== HSPB2, Heat shock 27kDa protein 2, Bos taurus ==

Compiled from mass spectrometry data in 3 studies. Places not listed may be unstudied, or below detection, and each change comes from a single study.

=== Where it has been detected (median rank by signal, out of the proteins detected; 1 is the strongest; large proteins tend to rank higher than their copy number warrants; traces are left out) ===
- longissimus thoracis muscle; no. 280 of 600 (1 study)

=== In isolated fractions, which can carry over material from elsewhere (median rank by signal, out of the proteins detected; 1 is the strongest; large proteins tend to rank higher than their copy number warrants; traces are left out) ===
- heart, mitochondria; no. 700 of 3500 (1 study)

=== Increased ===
- primary bovine myoblast lines derived from skeletal muscle and expanded in culture; conventional differentiation medium vs undifferentiated myoblasts in myoblast medium: 1.6-fold (n=2)